VIT_14s0060g02260 (AAA+ ATPase domain-containing protein), Vitis vinifera

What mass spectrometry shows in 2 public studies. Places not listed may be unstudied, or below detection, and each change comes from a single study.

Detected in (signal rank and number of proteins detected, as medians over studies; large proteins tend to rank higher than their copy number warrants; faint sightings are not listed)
berry skin  rank 320 of 1000 (1 study)
berry skin (Vitis vinifera with Vitis berlandieri with Vitis riparia)  rank 320 of 1000 (1 study)
berry skin (Vitis vinifera with Vitis labrusca)  rank 400 of 820 (1 study)

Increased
veraison vs pre-veraison [berry mesocarp of Niagara Rosada grapevine]: quantified only in Veraison (n=3)
post-veraison vs pre-veraison [berry mesocarp of Niagara Rosada grapevine]: quantified only in Post-veraison (n=3)

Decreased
post-veraison vs veraison [berry mesocarp of Niagara Rosada grapevine]: 1.8x (n=3)